**Cytoadherence-linked asexual protein 3.1 (CLAG3.1), Plasmodium falciparum [O77310]**

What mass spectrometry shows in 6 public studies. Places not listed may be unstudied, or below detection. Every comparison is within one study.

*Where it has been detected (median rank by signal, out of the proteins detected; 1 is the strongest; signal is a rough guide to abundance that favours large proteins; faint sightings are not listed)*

asexual blood stage (Plasmodium falciparum with Homo sapiens): #270 of 5900 (1 study)
cultured cells: #620 of 3500 (3 studies, 65 to 660)
gametocytes: #860 of 3300 (2 studies, 500 to 1200)
ookinetes: #590 of 1400 (1 study)